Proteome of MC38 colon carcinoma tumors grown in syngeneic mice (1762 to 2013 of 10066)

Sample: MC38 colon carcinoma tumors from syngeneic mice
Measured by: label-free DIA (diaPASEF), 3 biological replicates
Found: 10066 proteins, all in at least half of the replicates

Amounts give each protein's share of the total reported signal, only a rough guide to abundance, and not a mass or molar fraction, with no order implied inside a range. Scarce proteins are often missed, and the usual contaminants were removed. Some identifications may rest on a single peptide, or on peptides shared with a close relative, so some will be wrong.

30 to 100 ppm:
symbol	protein id	name
Aacs	Q9D2R0	Acetoacetyl-CoA synthetase
Abcb1b	P06795	ATP-dependent translocase ABCB1
Acy1	Q99JW2	Aminoacylase-1
Adam10	O35598	Disintegrin and metalloproteinase domain-containing protein 10
Adprh	P54923	ADP-ribosylhydrolase ARH1
Agpat4	Q8K4X7	1-acyl-sn-glycerol-3-phosphate acyltransferase delta
Aldh1a2	Q62148	Retinal dehydrogenase 2
Ampd2	Q9DBT5	AMP deaminase 2
Anp32e	P97822	Acidic leucine-rich nuclear phosphoprotein 32 family member E
Ap1m1	P35585	AP-1 complex subunit mu-1
Ap1s1	P61967	AP-1 complex subunit sigma-1A
Ap3m1	Q9JKC8	AP-3 complex subunit mu-1
Arglu1	Q3UL36	Arginine and glutamate-rich protein 1
Arhgap17	Q3UIA2	Rho GTPase-activating protein 17
Arhgef1	Q61210	Rho guanine nucleotide exchange factor 1
Atp6ap1	Q9R1Q9	V-type proton ATPase subunit S1
Bag3	Q9JLV1	BAG family molecular chaperone regulator 3
Bax	Q07813	Apoptosis regulator BAX
Bgn	P28653	Biglycan
Bnip1	Q6QD59	Vesicle transport protein SEC20
C1qc	Q02105	Complement C1q subcomponent subunit C
Cd180	Q62192	CD180 antigen
Cd81	P35762	CD81 antigen
Cdc37	Q61081	Hsp90 co-chaperone Cdc37
Cdk4	P30285	Cyclin-dependent kinase 4
Cdk6	Q64261	Cyclin-dependent kinase 6
Cebpz	P53569	CCAAT/enhancer-binding protein zeta
Chmp1b1	Q99LU0	Charged multivesicular body protein 1B1
Ckap5	A2AGT5	Cytoskeleton-associated protein 5
Clns1a	Q61189	Methylosome subunit pICln
Cluh	Q5SW19	Clustered mitochondria protein homolog
Clybl	Q8R4N0	Citramalyl-CoA lyase, mitochondrial
Cnot1	Q6ZQ08	CCR4-NOT transcription complex subunit 1
Col1a1	P11087	Collagen alpha-1(I) chain
Comt	O88587	Catechol O-methyltransferase
Cops3	O88543	COP9 signalosome complex subunit 3
Cpq	Q9WVJ3	Carboxypeptidase Q
Cpsf3	Q9QXK7	Cleavage and polyadenylation specificity factor subunit 3
Cpsf6	Q6NVF9	Cleavage and polyadenylation specificity factor subunit 6
Cpt1a	P97742	Carnitine O-palmitoyltransferase 1, liver isoform
Crat	P47934	Carnitine O-acetyltransferase
Cryzl1	Q921W4	Quinone oxidoreductase-like protein 1
Csrp1	P97315	Cysteine and glycine-rich protein 1
Ctnnd1	P30999	Catenin delta-1
Cyba	Q61462	Cytochrome b-245 light chain
Dctn5	Q9QZB9	Dynactin subunit 5
Dctpp1	Q9QY93	dCTP pyrophosphatase 1
Ddx46	Q569Z5	Probable ATP-dependent RNA helicase DDX46
Diaph1	O08808	Protein diaphanous homolog 1
Dnaja4	Q9JMC3	DnaJ homolog subfamily A member 4
Drg1	P32233	Developmentally-regulated GTP-binding protein 1
Eif2b5	Q8CHW4	Translation initiation factor eIF2B subunit epsilon
Elp3	Q9CZX0	Elongator complex protein 3
Eps15l1	Q60902	Epidermal growth factor receptor substrate 15-like 1
Ercc3	P49135	General transcription and DNA repair factor IIH helicase/translocase subunit XPB
Ethe1	Q9DCM0	Persulfide dioxygenase ETHE1, mitochondrial
Exosc3	Q7TQK4	Exosome complex component RRP40
Faf1	P54731	FAS-associated factor 1
Fech	P22315	Ferrochelatase, mitochondrial
Fgg	Q8VCM7	Fibrinogen gamma chain
Fkbp11	Q9D1M7	Peptidyl-prolyl cis-trans isomerase FKBP11
Ftsj3	Q9DBE9	pre-rRNA 2'-O-ribose RNA methyltransferase FTSJ3
Galnt1	O08912	Polypeptide N-acetylgalactosaminyltransferase 1
Gatd3	Q9D172	Glutamine amidotransferase-like class 1 domain-containing protein 3, mitochondrial
Gba1	P17439	Lysosomal acid glucosylceramidase
Gdpd1	Q9CRY7	Lysophospholipase D GDPD1
Gla	P51569	Alpha-galactosidase A
Gng10	Q9CXP8	Guanine nucleotide-binding protein G(I)/G(S)/G(O) subunit gamma-10
Gns	Q8BFR4	N-acetylglucosamine-6-sulfatase
Gorasp2	Q99JX3	Golgi reassembly-stacking protein 2
Grwd1	Q810D6	Glutamate-rich WD repeat-containing protein 1
Gstm1	P10649	Glutathione S-transferase Mu 1
Hat1	Q8BY71	Histone acetyltransferase type B catalytic subunit
Hdgf	P51859	Hepatoma-derived growth factor
Heatr3	Q8BQM4	HEAT repeat-containing protein 3
Hebp1	Q9R257	Heme-binding protein 1
Hk3	Q3TRM8	Hexokinase-3
Hmox1	P14901	Heme oxygenase 1
Hpcal1	P62748	Hippocalcin-like protein 1
Hsdl1	Q8BTX9	Inactive hydroxysteroid dehydrogenase-like protein 1
Huwe1	Q7TMY8	E3 ubiquitin-protein ligase HUWE1
Ifi204	P0DOV2	Interferon-activable protein 204
Ifitm2	Q99J93	Interferon-induced transmembrane protein 2
Igkc	P01837	Immunoglobulin kappa constant
Igkv12-41	P01635	Immunoglobulin kappa chain variable 12-41
Isg15	Q64339	Ubiquitin-like protein ISG15
Isoc1	Q91V64	Isochorismatase domain-containing protein 1
Itgb5	O70309	Integrin beta-5
Itpr1	P11881	Inositol 1,4,5-trisphosphate-gated calcium channel ITPR1
Kank2	Q8BX02	KN motif and ankyrin repeat domain-containing protein 2
Kifc1	Q9QWT9	Kinesin-like protein KIFC1
Kng1	O08677	Kininogen-1
Krr1	Q8BGA5	KRR1 small subunit processome component homolog
Larp1	Q6ZQ58	La-related protein 1
Ldhb	P16125	L-lactate dehydrogenase B chain
Lgals3bp	Q07797	Galectin-3-binding protein
Lima1	Q9ERG0	LIM domain and actin-binding protein 1
Lmf2	Q8C3X8	Lipase maturation factor 2
Lnpk	Q7TQ95	Endoplasmic reticulum junction formation protein lunapark
Lpcat1	Q3TFD2	Lysophosphatidylcholine acyltransferase 1
Lrrc47	Q505F5	Leucine-rich repeat-containing protein 47
Lsm2	O35900	U6 snRNA-associated Sm-like protein LSm2
Lss	Q8BLN5	Lanosterol synthase
Lum	P51885	Lumican
Macf1	Q9QXZ0	Microtubule-actin cross-linking factor 1, isoforms 1/2/3/4
Map1lc3b	Q9CQV6	Microtubule-associated protein 1 light chain 3 beta
Metap1	Q8BP48	Methionine aminopeptidase 1
Mix23	Q8R3Q6	Protein MIX23
Mmut	P16332	Methylmalonyl-CoA mutase, mitochondrial
Mrpl18	Q9CQL5	Large ribosomal subunit protein uL18m
Mrpl23	O35972	Large ribosomal subunit protein uL23m
Mrpl24	Q9CQ06	Large ribosomal subunit protein uL24m
Mrpl28	Q9D1B9	Large ribosomal subunit protein bL28m
Mrpl39	Q9JKF7	Large ribosomal subunit protein mL39
Mrpl43	Q99N89	Large ribosomal subunit protein mL43
Mrpl47	Q8K2Y7	Large ribosomal subunit protein uL29m
Mrps18b	Q99N84	Small ribosomal subunit protein mS40
Mtrex	Q9CZU3	Exosome RNA helicase MTR4
Mvd	Q99JF5	Diphosphomevalonate decarboxylase
Nat10	Q8K224	RNA cytidine acetyltransferase
Ncbp1	Q3UYV9	Nuclear cap-binding protein subunit 1
Ncoa5	Q91W39	Nuclear receptor coactivator 5
Ndufb1	P0DN34	NADH dehydrogenase [ubiquinone] 1 beta subcomplex subunit 1
Nfu1	Q9QZ23	NFU1 iron-sulfur cluster scaffold homolog, mitochondrial
Nif3l1	Q9EQ80	NIF3-like protein 1
Nmes1	Q810Q5	Normal mucosa of esophagus-specific gene 1 protein
Nmral1	Q8K2T1	NmrA-like family domain-containing protein 1
Nmt1	O70310	Glycylpeptide N-tetradecanoyltransferase 1
Nol6	Q8R5K4	Nucleolar protein 6
Npc1	O35604	NPC intracellular cholesterol transporter 1
Nt5c	Q9JM14	5'(3')-deoxyribonucleotidase, cytosolic type
Nt5dc3	Q3UHB1	5'-nucleotidase domain-containing protein 3
Nudt16l1	Q8VHN8	Tudor-interacting repair regulator protein
Nup107	Q8BH74	Nuclear pore complex protein Nup107
Nup35	Q8R4R6	Nucleoporin NUP35
Nup37	Q9CWU9	Nucleoporin Nup37
Nup54	Q8BTS4	Nuclear pore complex protein Nup54
Nup62	Q63850	Nuclear pore glycoprotein p62
Nxf1	Q99JX7	Nuclear RNA export factor 1
Ogfod3	Q9D136	2-oxoglutarate and iron-dependent oxygenase domain-containing protein 3
P2rx4	Q9JJX6	P2X purinoceptor 4
P3h1	Q3V1T4	Prolyl 3-hydroxylase 1
Parva	Q9EPC1	Alpha-parvin
Pcca	Q91ZA3	Propionyl-CoA carboxylase alpha chain, mitochondrial
Pdia5	Q921X9	Protein disulfide-isomerase A5
Pdk3	Q922H2	[Pyruvate dehydrogenase (acetyl-transferring)] kinase isozyme 3, mitochondrial
Pdlim5	Q8CI51	PDZ and LIM domain protein 5
Pex14	Q9R0A0	Peroxisomal membrane protein PEX14
Pfdn1	Q9CWM4	Prefoldin subunit 1
Pfdn5	Q9WU28	Prefoldin subunit 5
Pgm2	Q7TSV4	Phosphopentomutase
Plaur	P35456	Urokinase plasminogen activator surface receptor
Plbd2	Q3TCN2	Putative phospholipase B-like 2
Pld4	Q8BG07	5'-3' exonuclease PLD4
Pnkp	Q9JLV6	Bifunctional polynucleotide phosphatase/kinase
Pnpt1	Q8K1R3	Polyribonucleotide nucleotidyltransferase 1, mitochondrial
Poldip2	Q91VA6	Polymerase delta-interacting protein 2
Polr1c	P52432	DNA-directed RNA polymerases I and III subunit RPAC1
Polr2h	Q923G2	DNA-directed RNA polymerases I, II, and III subunit RPABC3
Pon2	Q62086	Serum paraoxonase/arylesterase 2
Ppfibp1	Q8C8U0	Liprin-beta-1
Ppic	P30412	Peptidyl-prolyl cis-trans isomerase C
Ppil1	Q9D0W5	Peptidyl-prolyl cis-trans isomerase-like 1
Ppp1cb	P62141	Serine/threonine-protein phosphatase PP1-beta catalytic subunit
Ppp1r7	Q3UM45	Protein phosphatase 1 regulatory subunit 7
Ppp2ca	P63330	Serine/threonine-protein phosphatase 2A catalytic subunit alpha isoform
Prelp	Q9JK53	Prolargin
Prps2	Q9CS42	Ribose-phosphate pyrophosphokinase 2
Psmb9	P28076	Proteasome subunit beta type-9
Psmd9	Q9CR00	26S proteasome non-ATPase regulatory subunit 9
Ptbp2	Q91Z31	Polypyrimidine tract-binding protein 2
Pwp2	Q8BU03	Periodic tryptophan protein 2 homolog
Pycr2	Q922Q4	Pyrroline-5-carboxylate reductase 2
Q3UE31	Q3UE31	Uncharacterized protein KIAA0930 homolog
Rab4b	Q91ZR1	Ras-related protein Rab-4B
Rab5a	Q9CQD1	Ras-related protein Rab-5A
Rad21	Q61550	Double-strand-break repair protein rad21 homolog
Rars2	Q3U186	Probable arginine--tRNA ligase, mitochondrial
Rasal1	Q9Z268	RasGAP-activating-like protein 1
Renbp	P82343	N-acylglucosamine 2-epimerase
Rfc2	Q9WUK4	Replication factor C subunit 2
Rigi	Q6Q899	Antiviral innate immune response receptor RIG-I
Riox2	Q8CD15	Ribosomal oxygenase 2
Rnmt	Q9D0L8	mRNA cap guanine-N(7) methyltransferase
Rpl7l1	Q9D8M4	Large ribosomal subunit protein uL30-like 1
Rps6ka3	P18654	Ribosomal protein S6 kinase alpha-3
Rragb	Q6NTA4	Ras-related GTP-binding protein B
Safb2	Q80YR5	Scaffold attachment factor B2
Sap18	O55128	Histone deacetylase complex subunit SAP18
Sbds	P70122	Ribosome maturation protein SBDS
Scamp2	Q9ERN0	Secretory carrier-associated membrane protein 2
Scamp3	O35609	Secretory carrier-associated membrane protein 3
Sec23ip	Q6NZC7	SEC23-interacting protein
Seh1l	Q8R2U0	Nucleoporin SEH1
Selenof	Q9ERR7	Selenoprotein F
Septin10	Q8C650	Septin-10
Serpina1e	Q00898	Alpha-1-antitrypsin 1-5
Sf1	Q64213	Splicing factor 1
Sf3b4	Q8QZY9	Splicing factor 3B subunit 4
Sfxn1	Q99JR1	Sideroflexin-1
Sh3glb1	Q9JK48	Endophilin-B1
Sigmar1	O55242	Sigma non-opioid intracellular receptor 1
Slc25a17	O70579	Peroxisomal membrane protein PMP34
Slc7a5	Q9Z127	Large neutral amino acids transporter small subunit 1
Smarca4	Q3TKT4	SWI/SNF-related matrix-associated actin-dependent regulator of chromatin subfamily A member 4
Smarcc1	P97496	SWI/SNF complex subunit SMARCC1
Smc4	Q8CG47	Structural maintenance of chromosomes protein 4
Smcr8	Q3UMB5	Guanine nucleotide exchange protein SMCR8
Snx12	O70493	Sorting nexin-12
Spag9	Q58A65	C-Jun-amino-terminal kinase-interacting protein 4
Sptlc2	P97363	Serine palmitoyltransferase 2
Sqor	Q9R112	Sulfide:quinone oxidoreductase, mitochondrial
Stxbp3	Q60770	Syntaxin-binding protein 3
Swap70	Q6A028	Switch-associated protein 70
Tbl2	Q9R099	Transducin beta-like protein 2
Tbrg4	Q91YM4	FAST kinase domain-containing protein 4
Tbxas1	P36423	Thromboxane-A synthase
Tes	P47226	Testin
Tgoln1	Q62313	Trans-Golgi network integral membrane protein 1
Thumpd1	Q99J36	THUMP domain-containing protein 1
Timm23	Q9WTQ8	Mitochondrial import inner membrane translocase subunit Tim23
Tmem14c	Q9CQN6	Transmembrane protein 14C
Tmem165	P52875	Putative divalent cation/proton antiporter TMEM165
Tmem258	P61166	Dolichyl-diphosphooligosaccharide--protein glycosyltransferase subunit TMEM258
Tomm6	Q9CQN3	Mitochondrial import receptor subunit TOM6 homolog
Tpp1	O89023	Tripeptidyl-peptidase 1
Tram2	Q924Z5	Translocating chain-associated membrane protein 2
Troap	B7ZNG4	Tastin
Tsfm	Q9CZR8	Elongation factor Ts, mitochondrial
Ttr	P07309	Transthyretin
Twf2	Q9Z0P5	Twinfilin-2
Ubl5	Q9EPV8	Ubiquitin-like protein 5
Ubr4	A2AN08	E3 ubiquitin-protein ligase UBR4
Ubxn7	Q6P5G6	UBX domain-containing protein 7
Ufl1	Q8CCJ3	E3 UFM1-protein ligase 1
Unc93b1	Q8VCW4	Protein unc-93 homolog B1
Uqcc2	Q9CQY6	Ubiquinol-cytochrome c reductase complex assembly factor 2
Uqcrq	Q9CQ69	Cytochrome b-c1 complex subunit 8
Utp15	Q8C7V3	U3 small nucleolar RNA-associated protein 15 homolog
Vkorc1l1	Q6TEK5	Vitamin K epoxide reductase complex subunit 1-like protein 1
Vti1b	O88384	Vesicle transport through interaction with t-SNAREs homolog 1B
Wasf2	Q8BH43	Actin-binding protein WASF2
Wdr12	Q9JJA4	Ribosome biogenesis protein WDR12
Wdr3	Q8BHB4	WD repeat-containing protein 3
Wdr5	P61965	WD repeat-containing protein 5
Wnk1	P83741	Serine/threonine-protein kinase WNK1
Xdh	Q00519	Xanthine dehydrogenase/oxidase
Xpnpep1	Q6P1B1	Xaa-Pro aminopeptidase 1
Xpo5	Q924C1	Exportin-5
Xpot	Q9CRT8	Exportin-T
Xrcc6	P23475	X-ray repair cross-complementing protein 6
Yes1	Q04736	Tyrosine-protein kinase Yes